**PA14_20770, STAS-domain containing protein PA14_20770, Pseudomonas aeruginosa**

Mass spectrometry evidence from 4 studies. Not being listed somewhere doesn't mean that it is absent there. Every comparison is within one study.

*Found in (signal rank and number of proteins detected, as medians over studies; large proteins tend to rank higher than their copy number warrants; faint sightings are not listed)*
* pellicle biofilm: #820 of 1800 (1 study)

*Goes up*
* 10 µM calprotectin vs untreated, in Pseudomonas aeruginosa PA14 cells grown in metal-replete chemically defined medium: 1.8x (n=5)

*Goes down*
* nutrient-replete growth vs 48 h nitrogen starvation, in Pseudomonas aeruginosa UCBPP-PA14 cells in MOPS minimal medium: 8.7x (n=4)
* 3 h vs 1 h of growth, in Pseudomonas aeruginosa PA14 liquid cultures: 6.4x (n=4)